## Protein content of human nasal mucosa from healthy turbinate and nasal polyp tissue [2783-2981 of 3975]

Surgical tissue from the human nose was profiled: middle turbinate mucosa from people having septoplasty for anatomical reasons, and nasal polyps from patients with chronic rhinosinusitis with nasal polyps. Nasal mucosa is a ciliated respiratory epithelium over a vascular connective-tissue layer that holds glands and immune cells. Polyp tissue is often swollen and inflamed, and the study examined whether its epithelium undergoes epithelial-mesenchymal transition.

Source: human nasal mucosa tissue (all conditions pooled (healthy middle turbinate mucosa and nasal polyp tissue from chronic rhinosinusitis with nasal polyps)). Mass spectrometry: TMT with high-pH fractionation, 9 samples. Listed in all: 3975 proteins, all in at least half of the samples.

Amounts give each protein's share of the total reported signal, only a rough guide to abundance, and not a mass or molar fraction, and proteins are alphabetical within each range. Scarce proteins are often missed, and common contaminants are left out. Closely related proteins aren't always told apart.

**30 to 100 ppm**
{"Gene": "ACP2", "Accession": "P11117"}
{"Gene": "ADGRA2", "Accession": "Q96PE1"}
{"Gene": "AHCTF1", "Accession": "Q8WYP5"}
{"Gene": "ALDOC", "Accession": "P09972"}
{"Gene": "AP1G2", "Accession": "O75843"}
{"Gene": "AQP1", "Accession": "P29972"}
{"Gene": "ARFIP2", "Accession": "P53365"}
{"Gene": "ARL1", "Accession": "P40616"}
{"Gene": "ARPC1B", "Accession": "O15143"}
{"Gene": "ARRB1", "Accession": "P49407"}
{"Gene": "ATXN2L", "Accession": "Q8WWM7"}
{"Gene": "B3GAT3", "Accession": "O94766"}
{"Gene": "BAZ1B", "Accession": "Q9UIG0"}
{"Gene": "BCAS1", "Accession": "O75363"}
{"Gene": "BCKDHB", "Accession": "P21953"}
{"Gene": "BMS1", "Accession": "Q14692"}
{"Gene": "C19orf53", "Accession": "Q9UNZ5"}
{"Gene": "CARHSP1", "Accession": "Q9Y2V2"}
{"Gene": "CCDC124", "Accession": "Q96CT7"}
{"Gene": "CD248", "Accession": "Q9HCU0"}
{"Gene": "CD40", "Accession": "P25942"}
{"Gene": "CD8A", "Accession": "P01732"}
{"Gene": "CDH19", "Accession": "Q9H159"}
{"Gene": "CEPT1", "Accession": "Q9Y6K0"}
{"Gene": "CLIC4", "Accession": "Q9Y696"}
{"Gene": "CNPY2", "Accession": "Q9Y2B0"}
{"Gene": "COL4A1", "Accession": "P02462"}
{"Gene": "COQ6", "Accession": "Q9Y2Z9"}
{"Gene": "COX7B", "Accession": "P24311"}
{"Gene": "COX7C", "Accession": "P15954"}
{"Gene": "CPXM2", "Accession": "Q8N436"}
{"Gene": "CRABP2", "Accession": "P29373"}
{"Gene": "CREB1", "Accession": "P16220"}
{"Gene": "CTH", "Accession": "P32929"}
{"Gene": "CTSC", "Accession": "P53634"}
{"Gene": "CYP51A1", "Accession": "Q16850"}
{"Gene": "DFFA", "Accession": "O00273"}
{"Gene": "DHRS3", "Accession": "O75911"}
{"Gene": "DNAH10", "Accession": "Q8IVF4"}
{"Gene": "DNAJC11", "Accession": "Q9NVH1"}
{"Gene": "DNAJC25", "Accession": "Q9H1X3"}
{"Gene": "DNPH1", "Accession": "O43598"}
{"Gene": "DOCK6", "Accession": "Q96HP0"}
{"Gene": "DSN1", "Accession": "Q9H410"}
{"Gene": "EHD3", "Accession": "Q9NZN3"}
{"Gene": "EIF2A", "Accession": "Q9BY44"}
{"Gene": "EIF2B3", "Accession": "Q9NR50"}
{"Gene": "ELANE", "Accession": "P08246"}
{"Gene": "ELMOD2", "Accession": "Q8IZ81"}
{"Gene": "ELP5", "Accession": "Q8TE02"}
{"Gene": "EMC7", "Accession": "Q9NPA0"}
{"Gene": "ENY2", "Accession": "Q9NPA8"}
{"Gene": "ESRP1", "Accession": "Q6NXG1"}
{"Gene": "ETV6", "Accession": "P41212"}
{"Gene": "F11", "Accession": "P03951"}
{"Gene": "F5", "Accession": "P12259"}
{"Gene": "FABP3", "Accession": "P05413"}
{"Gene": "FBXO22", "Accession": "Q8NEZ5"}
{"Gene": "FHL3", "Accession": "Q13643"}
{"Gene": "FILIP1L", "Accession": "Q4L180"}
{"Gene": "FKBP7", "Accession": "Q9Y680"}
{"Gene": "FLT1", "Accession": "P17948"}
{"Gene": "FMOD", "Accession": "Q06828"}
{"Gene": "FXR2", "Accession": "P51116"}
{"Gene": "GAR1", "Accession": "Q9NY12"}
{"Gene": "GATAD2B", "Accession": "Q8WXI9"}
{"Gene": "GBP5", "Accession": "Q96PP8"}
{"Gene": "GEMIN5", "Accession": "Q8TEQ6"}
{"Gene": "GIT1", "Accession": "Q9Y2X7"}
{"Gene": "GIT2", "Accession": "Q14161"}
{"Gene": "GLYR1", "Accession": "Q49A26"}
{"Gene": "GNL1", "Accession": "P36915"}
{"Gene": "GPX8", "Accession": "Q8TED1"}
{"Gene": "GRK2", "Accession": "P25098"}
{"Gene": "HNRNPH2", "Accession": "P55795"}
{"Gene": "HSPA12A", "Accession": "O43301"}
{"Gene": "HSPBP1", "Accession": "Q9NZL4"}
{"Gene": "IGHV6-1", "Accession": "A0A0B4J1U7"}
{"Gene": "IGKV2-30", "Accession": "P06310"}
{"Gene": "IGKV3D-11", "Accession": "A0A0A0MRZ8"}
{"Gene": "IGLV2-8", "Accession": "P01709"}
{"Gene": "IKBKB", "Accession": "O14920"}
{"Gene": "ITGB5", "Accession": "P18084"}
{"Gene": "ITSN1", "Accession": "Q15811"}
{"Gene": "KIF3B", "Accession": "O15066"}
{"Gene": "KLC4", "Accession": "Q9NSK0"}
{"Gene": "LARP7", "Accession": "Q4G0J3"}
{"Gene": "LIMS2", "Accession": "Q7Z4I7"}
{"Gene": "LLGL1", "Accession": "Q15334"}
{"Gene": "MAN2B2", "Accession": "Q9Y2E5"}
{"Gene": "MAPKAPK2", "Accession": "P49137"}
{"Gene": "MEAF6", "Accession": "Q9HAF1"}
{"Gene": "MED24", "Accession": "O75448"}
{"Gene": "METAP1", "Accession": "P53582"}
{"Gene": "MGARP", "Accession": "Q8TDB4"}
{"Gene": "MRPL24", "Accession": "Q96A35"}
{"Gene": "MRPL43", "Accession": "Q8N983"}
{"Gene": "MRPL44", "Accession": "Q9H9J2"}
{"Gene": "MRPL47", "Accession": "Q9HD33"}
{"Gene": "MRPL58", "Accession": "Q14197"}
{"Gene": "MSH6", "Accession": "P52701"}
{"Gene": "MUC5AC", "Accession": "P98088"}
{"Gene": "NAA50", "Accession": "Q9GZZ1"}
{"Gene": "NAT1", "Accession": "P18440"}
{"Gene": "NCAM1", "Accession": "P13591"}
{"Gene": "NCF1B", "Accession": "A6NI72"}
{"Gene": "NELFCD", "Accession": "Q8IXH7"}
{"Gene": "NFU1", "Accession": "Q9UMS0"}
{"Gene": "NIPSNAP2", "Accession": "O75323"}
{"Gene": "NIPSNAP3A", "Accession": "Q9UFN0"}
{"Gene": "NOC3L", "Accession": "Q8WTT2"}
{"Gene": "NOC4L", "Accession": "Q9BVI4"}
{"Gene": "NPY", "Accession": "P01303"}
{"Gene": "NT5DC2", "Accession": "Q9H857"}
{"Gene": "NUMB", "Accession": "P49757"}
{"Gene": "NUP88", "Accession": "Q99567"}
{"Gene": "NXF1", "Accession": "Q9UBU9"}
{"Gene": "OSTF1", "Accession": "Q92882"}
{"Gene": "PCBD1", "Accession": "P61457"}
{"Gene": "PDE4DIP", "Accession": "Q5VU43"}
{"Gene": "PEA15", "Accession": "Q15121"}
{"Gene": "PHKA2", "Accession": "P46019"}
{"Gene": "PIK3C2A", "Accession": "O00443"}
{"Gene": "PIK3C3", "Accession": "Q8NEB9"}
{"Gene": "PLCB3", "Accession": "Q01970"}
{"Gene": "PLEKHO2", "Accession": "Q8TD55"}
{"Gene": "PLXNA1", "Accession": "Q9UIW2"}
{"Gene": "PLXNA2", "Accession": "O75051"}
{"Gene": "PNKP", "Accession": "Q96T60"}
{"Gene": "POLB", "Accession": "P06746"}
{"Gene": "POM121C", "Accession": "A8CG34"}
{"Gene": "PPCS", "Accession": "Q9HAB8"}
{"Gene": "PPIL4", "Accession": "Q8WUA2"}
{"Gene": "PPP1R8", "Accession": "Q12972"}
{"Gene": "PPP2CA", "Accession": "P67775"}
{"Gene": "PRDX4", "Accession": "Q13162"}
{"Gene": "PROS1", "Accession": "P07225"}
{"Gene": "PSMD4", "Accession": "P55036"}
{"Gene": "PSMF1", "Accession": "Q92530"}
{"Gene": "PSTPIP2", "Accession": "Q9H939"}
{"Gene": "PTK2", "Accession": "Q05397"}
{"Gene": "PTTG1IP", "Accession": "P53801"}
{"Gene": "RABL6", "Accession": "Q3YEC7"}
{"Gene": "RAD23A", "Accession": "P54725"}
{"Gene": "RAE1", "Accession": "P78406"}
{"Gene": "RAP1A", "Accession": "P62834"}
{"Gene": "RASA2", "Accession": "Q15283"}
{"Gene": "RASGRP2", "Accession": "Q7LDG7"}
{"Gene": "RETSAT", "Accession": "Q6NUM9"}
{"Gene": "RFC4", "Accession": "P35249"}
{"Gene": "RPL37A", "Accession": "P61513"}
{"Gene": "SCO1", "Accession": "O75880"}
{"Gene": "SDF4", "Accession": "Q9BRK5"}
{"Gene": "SERPINE2", "Accession": "P07093"}
{"Gene": "SFXN2", "Accession": "Q96NB2"}
{"Gene": "SH3BP1", "Accession": "Q9Y3L3"}
{"Gene": "SLC12A4", "Accession": "Q9UP95"}
{"Gene": "SLC25A21", "Accession": "Q9BQT8"}
{"Gene": "SLC27A2", "Accession": "O14975"}
{"Gene": "SLC33A1", "Accession": "O00400"}
{"Gene": "SLC3A2", "Accession": "P08195"}
{"Gene": "SLCO2A1", "Accession": "Q92959"}
{"Gene": "SNAPIN", "Accession": "O95295"}
{"Gene": "SNF8", "Accession": "Q96H20"}
{"Gene": "SNRPC", "Accession": "P09234"}
{"Gene": "SNRPD3", "Accession": "P62318"}
{"Gene": "SNU13", "Accession": "P55769"}
{"Gene": "SNX12", "Accession": "Q9UMY4"}
{"Gene": "SNX33", "Accession": "Q8WV41"}
{"Gene": "SPECC1L", "Accession": "Q69YQ0"}
{"Gene": "SRRM1", "Accession": "Q8IYB3"}
{"Gene": "SRSF11", "Accession": "Q05519"}
{"Gene": "ST3GAL4", "Accession": "Q11206"}
{"Gene": "STOML2", "Accession": "Q9UJZ1"}
{"Gene": "STX17", "Accession": "P56962"}
{"Gene": "STX5", "Accession": "Q13190"}
{"Gene": "SUOX", "Accession": "P51687"}
{"Gene": "TC2N", "Accession": "Q8N9U0"}
{"Gene": "TCEA1", "Accession": "P23193"}
{"Gene": "TJP3", "Accession": "O95049"}
{"Gene": "TMCO3", "Accession": "Q6UWJ1"}
{"Gene": "TMEM192", "Accession": "Q8IY95"}
{"Gene": "TMEM33", "Accession": "P57088"}
{"Gene": "TPMT", "Accession": "P51580"}
{"Gene": "TRA2A", "Accession": "Q13595"}
{"Gene": "TRABD", "Accession": "Q9H4I3"}
{"Gene": "TRUB1", "Accession": "Q8WWH5"}
{"Gene": "TSC1", "Accession": "Q92574"}
{"Gene": "TTC38", "Accession": "Q5R3I4"}
{"Gene": "UBE2H", "Accession": "P62256"}
{"Gene": "UGT2A1", "Accession": "P0DTE4"}
{"Gene": "VPS26B", "Accession": "Q4G0F5"}
{"Gene": "VPS33B", "Accession": "Q9H267"}
{"Gene": "VPS35L", "Accession": "Q7Z3J2"}
{"Gene": "WNK1", "Accession": "Q9H4A3"}
{"Gene": "XPO5", "Accession": "Q9HAV4"}
{"Gene": "YES1", "Accession": "P07947"}
{"Gene": "ZFR", "Accession": "Q96KR1"}
{"Gene": "ZNF185", "Accession": "O15231"}